Title: PUP3 Proteasome subunit beta type-3 in Saccharomyces cerevisiae

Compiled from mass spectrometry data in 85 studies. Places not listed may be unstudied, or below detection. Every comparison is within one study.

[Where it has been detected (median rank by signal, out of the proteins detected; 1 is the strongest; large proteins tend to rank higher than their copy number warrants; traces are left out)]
* meiotic cells — no. 770 of 2600 (1 study)
* cultured cells — no. 860 of 3000 (78 studies, middle half 650 to 1100)
* colonies — no. 1000 of 2500 (1 study)

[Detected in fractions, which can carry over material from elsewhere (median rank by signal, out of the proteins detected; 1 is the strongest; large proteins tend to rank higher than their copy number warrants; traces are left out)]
* cultured cells, soluble fraction — no. 510 of 2700 (2 studies, 440 to 580)
* cultured cells, cytosol — no. 640 of 2600 (1 study)

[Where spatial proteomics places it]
* proteasome — yeast cells
* proteasome catalytic subunit — yeast cells

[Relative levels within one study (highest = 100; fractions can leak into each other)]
* fractions of cultured cells: whole 100, crude membranes 32, carbonate-washed membranes 9, ER membranes, Rtn1 immunoisolation 3
* fractions of cultured cells: cytosol 100, 1,000 g pellet 58, 3,000 g pellet 47, 6,000 g pellet 39, down to 78,000 g pellet 24

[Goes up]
* 37 °C for 60 min vs 25 °C, Hsf1-depleted Msn2/4-deleted cells, in Saccharomyces cerevisiae cells: 1.8x (n=3)
* Hsf1 depletion with Msn2/Msn4 deletion vs wild type, at 37 °C for 60 min, in Saccharomyces cerevisiae cells: 1.7x (n=3)
* 10 h vs 0 h in sporulation medium, in diploid SK1 budding yeast cells: 1.7x (n=3)
* desiccated and rehydrated soluble fraction vs total lysate, in clarified lysate of Saccharomyces cerevisiae BY4742 cells from log-phase culture: 1.5x (n=3)
* prior heat shock vs no heat shock, 1 h glucose starvation, in haploid Saccharomyces cerevisiae cells grown in SCD medium: 2.8x (n=4)
* prior heat shock vs no heat shock, 20 h glucose starvation, in haploid Saccharomyces cerevisiae cells grown in SCD medium: 2.3x (n=4)

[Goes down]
* rpn4 deletion vs wild type, both untreated, in wild-type Saccharomyces cerevisiae cells grown in SCD medium: 1.5x (n=4)
* oleate vs glucose as carbon source, in whole cells of Saccharomyces cerevisiae strain BY4741: 1.6x (n=4)

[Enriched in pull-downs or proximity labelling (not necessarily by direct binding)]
* Mcm4-GFP pull-down vs untagged control, both with MMS, in GFP-trap pull-downs from Saccharomyces cerevisiae W303 cells: 3.7x (n=3)